# TGGT1_239760 (ribosomal protein RPL22) in Toxoplasma gondii

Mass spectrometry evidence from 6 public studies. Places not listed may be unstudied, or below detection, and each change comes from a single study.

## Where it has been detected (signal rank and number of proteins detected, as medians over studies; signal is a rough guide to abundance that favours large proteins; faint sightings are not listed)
tachyzoites — no. 280 of 4400 (3 studies, 210 to 860)
cultured cells — no. 280 of 2600 (1 study)

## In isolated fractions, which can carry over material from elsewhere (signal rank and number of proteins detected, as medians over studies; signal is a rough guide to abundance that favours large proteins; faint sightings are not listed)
tachyzoites, cytoskeleton — no. 170 of 980 (1 study)

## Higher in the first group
cultured human cells | Toxoplasma gondii infection vs uninfected | quantified only in infected (n=6)